== Q3HTK2 Pherophorin-C5 protein in Chlamydomonas reinhardtii ==

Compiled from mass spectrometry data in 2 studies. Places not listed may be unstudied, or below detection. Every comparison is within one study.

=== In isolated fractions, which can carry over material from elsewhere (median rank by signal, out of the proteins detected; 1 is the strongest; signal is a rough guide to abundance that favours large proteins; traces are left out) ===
* cultured cells, culture medium: no. 34 of 690 (1 study)

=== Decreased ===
* 0.2 M NaCl for 18 h vs time-matched control without added NaCl — cultures of Chlamydomonas reinhardtii low-starch strain CC-4325 sta1-1 grown in TAP medium — 2.3x (n=2)
* 0.2 M NaCl for 11 h vs onset of NaCl stress (0 h) — cultures of Chlamydomonas reinhardtii low-starch strain CC-4325 sta1-1 grown in TAP medium — 1.8x (n=2)
* 0.2 M NaCl for 18 h vs onset of NaCl stress (0 h) — cultures of Chlamydomonas reinhardtii low-starch strain CC-4325 sta1-1 grown in TAP medium — 2x (n=2)